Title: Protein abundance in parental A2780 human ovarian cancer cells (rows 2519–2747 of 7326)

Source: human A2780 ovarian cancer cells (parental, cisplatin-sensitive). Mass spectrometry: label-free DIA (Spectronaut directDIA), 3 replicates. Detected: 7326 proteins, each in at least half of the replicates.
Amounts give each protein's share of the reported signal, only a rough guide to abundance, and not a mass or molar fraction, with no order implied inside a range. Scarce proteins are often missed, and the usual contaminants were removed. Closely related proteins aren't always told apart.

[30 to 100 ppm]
Activator of basal transcription 1 (ABT1) [Q9ULW3]; Acyl-CoA-binding domain-containing protein 6 (ACBD6) [Q9BR61]; Peroxisomal acyl-coenzyme A oxidase 1 (ACOX1) [Q15067]; Malonate--CoA ligase ACSF3, mitochondrial (ACSF3) [Q4G176]; Long-chain-fatty-acid--CoA ligase 4 (ACSL4) [O60488]; RAC-alpha serine/threonine-protein kinase (AKT1) [P31749]; DCC-interacting protein 13-alpha (APPL1) [Q9UKG1]; Serine/threonine-protein kinase A-Raf (ARAF) [P10398]; Rho guanine nucleotide exchange factor 10 (ARHGEF10) [O15013]; ADP-ribosylation factor-like protein 8B (ARL8B) [Q9NVJ2]; Armadillo repeat-containing protein 8 (ARMC8) [Q8IUR7]; Arsenite methyltransferase (AS3MT) [Q9HBK9]; Activating signal cointegrator 1 complex subunit 3 (ASCC3) [Q8N3C0]; Plasma membrane calcium-transporting ATPase 1 (ATP2B1) [P20020]; ATP synthase mitochondrial F1 complex assembly factor 1 (ATPAF1) [Q5TC12]; Small ribosomal subunit protein mS38 (AURKAIP1) [Q9NWT8]; Bublin coiled-coil protein (BBLN) [Q9BUW7]; Biorientation of chromosomes in cell division protein 1-like 1 (BOD1L1) [Q8NFC6]; UPF0696 protein C11orf68 (C11orf68) [Q9H3H3]; Ashwin (C2orf49) [Q9BVC5]; Cullin-associated NEDD8-dissociated protein 2 (CAND2) [O75155]; Caspase-7 (CASP7) [P55210]; E3 ubiquitin-protein ligase CBL (CBL) [P22681]; Coiled-coil domain-containing protein 12 (CCDC12) [Q8WUD4]; Coiled-coil domain-containing protein 9 (CCDC9) [Q9Y3X0].
Cell division cycle protein 27 homolog (CDC27) [P30260]; Cyclin-dependent kinase 2-associated protein 1 (CDK2AP1) [O14519]; CGG triplet repeat-binding protein 1 (CGGBP1) [Q9UFW8]; Rab proteins geranylgeranyltransferase component A 1 (CHM) [P24386]; Charged multivesicular body protein 3 (CHMP3) [Q9Y3E7]; Chromosome transmission fidelity protein 18 homolog (CHTF18) [Q8WVB6]; CCR4-NOT transcription complex subunit 3 (CNOT3) [O75175]; COMM domain-containing protein 8 (COMMD8) [Q9NX08]; Cytochrome c oxidase assembly protein COX20, mitochondrial (COX20) [Q5RI15]; Carboxypeptidase D (CPD) [O75976]; Copine-1 (CPNE1) [Q99829]; RNA polymerase II subunit A C-terminal domain phosphatase (CTDP1) [Q9Y5B0]; Cullin-2 (CUL2) [Q13617]; Pre-mRNA-splicing factor CWC22 homolog (CWC22) [Q9HCG8]; Cytochrome b5 type B (CYB5B) [O43169]; DCN1-like protein 4 (DCUN1D4) [Q92564]; DENN domain-containing protein 10 (DENND10) [Q8TCE6]; Putative ATP-dependent RNA helicase DHX57 (DHX57) [Q6P158]; Protein diaphanous homolog 1 (DIAPH1) [O60610]; Mitochondrial import inner membrane translocase subunit TIM14 (DNAJC19) [Q96DA6]; Developmentally-regulated GTP-binding protein 2 (DRG2) [P55039]; E3 ubiquitin-protein ligase DTX3L (DTX3L) [Q8TDB6]; Segment polarity protein dishevelled homolog DVL-2 (DVL2) [O14641]; Nondiscriminating glutamyl-tRNA synthetase EARS2, mitochondrial (EARS2) [Q5JPH6]; Ethylmalonyl-CoA decarboxylase (ECHDC1) [Q9NTX5].
Enhancer of mRNA-decapping protein 3 (EDC3) [Q96F86]; Early endosome antigen 1 (EEA1) [Q15075]; Translation initiation factor eIF2B subunit delta (EIF2B4) [Q9UI10]; Ephrin type-A receptor 2 (EPHA2) [P29317]; Epsin-1 (EPN1) [Q9Y6I3]; ELKS/Rab6-interacting/CAST family member 1 (ERC1) [Q8IUD2]; General transcription and DNA repair factor IIH helicase subunit XPD (ERCC2) [P18074]; Extended synaptotagmin-1 (ESYT1) [Q9BSJ8]; Protein FAM133B (FAM133B) [Q5BKY9]; Protein FAM136A (FAM136A) [Q96C01]; Protein FAM3C (FAM3C) [Q92520]; Squalene synthase (FDFT1) [P37268]; Fermitin family homolog 1 (FERMT1) [Q9BQL6]; Four and a half LIM domains protein 1 (FHL1) [Q13642]; Filamin-C (FLNC) [Q14315]; Protein farnesyltransferase subunit beta (FNTB) [P49356]; Transcriptional repressor p66-alpha (GATAD2A) [Q86YP4]; Glutamyl-tRNA(Gln) amidotransferase subunit B, mitochondrial (GATB) [O75879]; Glutaryl-CoA dehydrogenase, mitochondrial (GCDH) [Q92947]; Gem-associated protein 6 (GEMIN6) [Q8WXD5]; Geranylgeranyl pyrophosphate synthase (GGPS1) [O95749]; DNA replication complex GINS protein SLD5 (GINS4) [Q9BRT9]; Guanine nucleotide-binding protein G(i) subunit alpha-3 (GNAI3) [P08754]; Guanine nucleotide-binding protein G(s) subunit alpha isoforms short (GNAS) [P63092]; Guanine nucleotide-binding protein-like 3-like protein (GNL3L) [Q9NVN8].
Golgi phosphoprotein 3 (GOLPH3) [Q9H4A6]; Alanine aminotransferase 2 (GPT2) [Q8TD30]; Glutathione peroxidase 1 (GPX1) [P07203]; GRIP1-associated protein 1 (GRIPAP1) [Q4V328]; Glutathione S-transferase Mu 1 (GSTM1) [P09488]; General transcription factor IIH subunit 2 (GTF2H2) [Q13888]; GTP-binding protein 1 (GTPBP1) [O00178]; 2-hydroxyacyl-CoA lyase 1 (HACL1) [Q9UJ83]; Hepatoma-derived growth factor-related protein 3 (HDGFL3) [Q9Y3E1]; HEAT repeat-containing protein 3 (HEATR3) [Q7Z4Q2]; Protein HEXIM1 (HEXIM1) [O94992]; Huntingtin-interacting protein 1 (HIP1) [O00291]; HLA class I histocompatibility antigen, B alpha chain (HLA-B) [P01889]; 17S U2 SnRNP complex component HTATSF1 (HTATSF1) [O43719]; Intraflagellar transport protein 27 homolog (IFT27) [Q9BW83]; Immunoglobulin superfamily DCC subclass member 4 (IGDCC4) [Q8TDY8]; Pro-interleukin-16 (IL16) [Q14005]; U3 small nucleolar ribonucleoprotein protein IMP4 (IMP4) [Q96G21]; Inositol monophosphatase 2 (IMPA2) [O14732]; Integrator complex subunit 10 (INTS10) [Q9NVR2]; Integrator complex subunit 7 (INTS7) [Q9NVH2]; Interleukin-1 receptor-associated kinase 4 (IRAK4) [Q9NWZ3]; Probable E3 ubiquitin-protein ligase IRF2BPL (IRF2BPL) [Q9H1B7]; Influenza virus NS1A-binding protein (IVNS1ABP) [Q9Y6Y0]; Bifunctional arginine demethylase and lysyl-hydroxylase JMJD6 (JMJD6) [Q6NYC1].
KN motif and ankyrin repeat domain-containing protein 2 (KANK2) [Q63ZY3]; L-2-hydroxyglutarate dehydrogenase, mitochondrial (L2HGDH) [Q9H9P8]; La-related protein 7 (LARP7) [Q4G0J3]; Protein LLP homolog (LLPH) [Q9BRT6]; Leucine-rich repeat-containing protein 20 (LRRC20) [Q8TCA0]; Dual specificity mitogen-activated protein kinase kinase 4 (MAP2K4) [P45985]; Dual specificity mitogen-activated protein kinase kinase 6 (MAP2K6) [P52564]; Mitogen-activated protein kinase 3 (MAPK3) [P27361]; Mapk-regulated corepressor-interacting protein 1 (MCRIP1) [C9JLW8]; Midasin (MDN1) [Q9NU22]; Chromatin modification-related protein MEAF6 (MEAF6) [Q9HAF1]; Mediator of RNA polymerase II transcription subunit 1 (MED1) [Q15648]; 7SK snRNA methylphosphate capping enzyme (MEPCE) [Q7L2J0]; Migration and invasion enhancer 1 (MIEN1) [Q9BRT3]; DNA-3-methyladenine glycosylase (MPG) [P29372]; MRG/MORF4L-binding protein (MRGBP) [Q9NV56]; Large ribosomal subunit protein uL1m (MRPL1) [Q9BYD6]; Small ribosomal subunit protein uS3m (MRPS24) [Q96EL2]; Metastasis-associated protein MTA1 (MTA1) [Q13330]; Phosphatidylinositol-3,5-bisphosphate 3-phosphatase MTMR2 (MTMR2) [Q13614]; Myosin regulatory light polypeptide 9 (MYL9) [P24844]; Unconventional myosin-XVIIIb (MYO18B) [Q8IUG5]; N-alpha-acetyltransferase 20 (NAA20) [P61599]; Neurochondrin (NCDN) [Q9UBB6]; Kinetochore protein NDC80 homolog (NDC80) [O14777].
NADH dehydrogenase [ubiquinone] 1 alpha subcomplex subunit 12 (NDUFA12) [Q9UI09]; NADH dehydrogenase [ubiquinone] 1 alpha subcomplex assembly factor 4 (NDUFAF4) [Q9P032]; Adaptin ear-binding coat-associated protein 1 (NECAP1) [Q8NC96]; Sialidase-1 (NEU1) [Q99519]; Neuralized-like protein 4 (NEURL4) [Q96JN8]; Nuclear factor NF-kappa-B p105 subunit (NFKB1) [P19838]; Nucleolar complex protein 4 homolog (NOC4L) [Q9BVI4]; Nucleolar protein 9 (NOP9) [Q86U38]; RNA-binding protein Nova-1 (NOVA1) [P51513]; Nuclear respiratory factor 1 (NRF1) [Q16656]; Acyl-coenzyme A diphosphatase NUDT19 (NUDT19) [A8MXV4]; Nuclear valosin-containing protein-like (NVL) [O15381]; Prolyl 3-hydroxylase OGFOD1 (OGFOD1) [Q8N543]; Origin recognition complex subunit 2 (ORC2) [Q13416]; Oxysterol-binding protein-related protein 9 (OSBPL9) [Q96SU4]; Protein kinase C and casein kinase substrate in neurons protein 3 (PACSIN3) [Q9UKS6]; Polyadenylate-binding protein-interacting protein 2 (PAIP2) [Q9BPZ3]; Pyruvate dehydrogenase protein X component, mitochondrial (PDHX) [O00330]; Pyridoxal-dependent decarboxylase domain-containing protein 1 (PDXDC1) [Q6P996]; Peroxisomal biogenesis factor 19 (PEX19) [P40855]; Geranylgeranyl transferase type-1 subunit beta (PGGT1B) [P53609]; Polyhomeotic-like protein 1 (PHC1) [P78364]; Phosphatidylinositol 4-phosphate 5-kinase type-1 beta (PIP5K1B) [O14986]; Xaa-Arg dipeptidase (PM20D2) [Q8IYS1]; RING-type E3 ubiquitin-protein ligase PPIL2 (PPIL2) [Q13356].
Protein phosphatase 1F (PPM1F) [P49593]; Nuclear inhibitor of protein phosphatase 1 (PPP1R8) [Q12972]; Lysosomal Pro-X carboxypeptidase (PRCP) [P42785]; DNA primase small subunit (PRIM1) [P49642]; 5'-AMP-activated protein kinase subunit gamma-1 (PRKAG1) [P54619]; Interferon-inducible double-stranded RNA-dependent protein kinase activator A (PRKRA) [O75569]; Protein PRRC2A (PRRC2A) [P48634]; 26S proteasome non-ATPase regulatory subunit 10 (PSMD10) [O75832]; PSME3-interacting protein (PSME3IP1) [Q9GZU8]; Proteasome activator complex subunit 4 (PSME4) [Q14997]; Proteasome assembly chaperone 4 (PSMG4) [Q5JS54]; Partner of Y14 and mago (PYM1) [Q9BRP8]; RAF proto-oncogene serine/threonine-protein kinase (RAF1) [P04049]; Pre-mRNA-splicing factor RBM22 (RBM22) [Q9NW64]; RNA-binding protein 42 (RBM42) [Q9BTD8]; RNA-binding motif, single-stranded-interacting protein 3 (RBMS3) [Q6XE24]; RCC1-like G exchanging factor-like protein (RCC1L) [Q96I51]; Ras and Rab interactor 1 (RIN1) [Q13671]; Regulator of microtubule dynamics protein 3 (RMDN3) [Q96TC7]; Reactive oxygen species modulator 1 (ROMO1) [P60602]; Dolichyl-diphosphooligosaccharide--protein glycosyltransferase subunit 2 (RPN2) [P04844]; Protein S100-A1 (S100A1) [P23297]; Deoxynucleoside triphosphate triphosphohydrolase SAMHD1 (SAMHD1) [Q9Y3Z3]; NAD(+) hydrolase SARM1 (SARM1) [Q6SZW1]; Serine--tRNA ligase, mitochondrial (SARS2) [Q9NP81].
DNA-binding protein SATB1 (SATB1) [Q01826]; Retinoid-inducible serine carboxypeptidase (SCPEP1) [Q9HB40]; Protein SDA1 homolog (SDAD1) [Q9NVU7]; Succinate dehydrogenase [ubiquinone] cytochrome b small subunit, mitochondrial (SDHD) [O14521]; Septin-10 (SEPTIN10) [Q9P0V9]; SH3 and PX domain-containing protein 2B (SH3PXD2B) [A1X283]; SLAIN motif-containing protein 2 (SLAIN2) [Q9P270]; Electrogenic aspartate/glutamate antiporter SLC25A12, mitochondrial (SLC25A12) [O75746]; Solute carrier family 4 member 11 (SLC4A11) [Q8NBS3]; Kanadaptin (SLC4A1AP) [Q9BWU0]; SAFB-like transcription modulator (SLTM) [Q9NWH9]; Stromal membrane-associated protein 2 (SMAP2) [Q8WU79]; Protein sprouty homolog 4 (SPRY4) [Q9C004]; Steroid receptor RNA activator 1 (SRA1) [Q9HD15]; Signal transducing adapter molecule 1 (STAM) [Q92783]; Syntaxin-7 (STX7) [O15400]; Syntaxin-binding protein 1 (STXBP1) [P61764]; Protein TASOR (TASOR) [Q9UK61]; TBC1 domain family member 5 (TBC1D5) [Q92609]; T-box transcription factor TBX2 (TBX2) [Q13207]; Telomeric repeat-binding factor 2-interacting protein 1 (TERF2IP) [Q9NYB0]; Probable tRNA(His) guanylyltransferase (THG1L) [Q9NWX6]; THO complex subunit 5 (THOC5) [Q13769]; tRNA (guanine(6)-N(2))-methyltransferase THUMP3 (THUMPD3) [Q9BV44]; Mitochondrial import inner membrane translocase subunit Tim23 (TIMM23) [O14925].
Thymidine kinase, cytosolic (TK1) [P04183]; Protein disulfide-isomerase TMX3 (TMX3) [Q96JJ7]; Torsin-1A (TOR1A) [O14656]; Torsin-3A (TOR3A) [Q9H497]; Tripeptidyl-peptidase 1 (TPP1) [O14773]; Trafficking protein particle complex subunit 2-like protein (TRAPPC2L) [Q9UL33]; Trafficking protein particle complex subunit 4 (TRAPPC4) [Q9Y296]; Activating signal cointegrator 1 (TRIP4) [Q15650]; tRNA (guanine(37)-N(1))-methyltransferase (TRMT5) [Q32P41]; tRNA (adenine(58)-N(1))-methyltransferase non-catalytic subunit TRM6 (TRMT6) [Q9UJA5]; tRNA-splicing endonuclease subunit Sen54 (TSEN54) [Q7Z6J9]; U5 small nuclear ribonucleoprotein TSSC4 (TSSC4) [Q9Y5U2]; Protein unc-119 homolog B (UNC119B) [A6NIH7]; Nucleolar pre-ribosomal-associated protein 1 (URB1) [O60287]; Ubiquitin carboxyl-terminal hydrolase 13 (USP13) [Q92995]; Ubiquitin carboxyl-terminal hydrolase 4 (USP4) [Q13107]; Ubiquitin carboxyl-terminal hydrolase 8 (USP8) [P40818]; U3 small nucleolar RNA-associated protein 25 homolog (UTP25) [Q68CQ4]; Protein virilizer homolog (VIRMA) [Q69YN4]; VPS35 endosomal protein-sorting factor-like (VPS35L) [Q7Z3J2]; WD repeat and FYVE domain-containing protein 1 (WDFY1) [Q8IWB7]; WD repeat-containing protein 55 (WDR55) [Q9H6Y2]; WD repeat-containing protein 81 (WDR81) [Q562E7]; Xaa-Pro aminopeptidase 3 (XPNPEP3) [Q9NQH7]; 3'-5' RNA helicase YTHDC2 (YTHDC2) [Q9H6S0].
YTH domain-containing family protein 1 (YTHDF1) [Q9BYJ9]; Protein archease (ZBTB8OS) [Q8IWT0]; Zinc finger CCCH domain-containing protein 7B (ZC3H7B) [Q9UGR2]; Zinc finger MYM-type protein 3 (ZMYM3) [Q14202].